Coronin-1C-A (coro1ca) in Danio rerio [B0R0D7]

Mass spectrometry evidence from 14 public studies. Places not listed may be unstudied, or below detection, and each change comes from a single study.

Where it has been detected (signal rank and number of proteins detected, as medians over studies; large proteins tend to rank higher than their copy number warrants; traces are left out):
brain [no. 120 of 800 (1 study)]
PAC2 cells [no. 800 of 6400 (1 study)]
larval trunk [no. 760 of 5700 (1 study)]
liver [no. 730 of 5200 (1 study)]
retina [no. 390 of 1300 (1 study)]
embryo [no. 1000 of 5700 (2 studies, 660 to 1400)]
atrium [no. 1100 of 5300 (1 study)]
ventricle [no. 1200 of 5000 (1 study)]
endothelial cells [no. 760 of 2000 (1 study)]
larva [no. 700 of 1300 (3 studies, 320 to 850)]
sperm [no. 1400 of 4700 (1 study)]
eye [no. 1800 of 2700 (1 study)]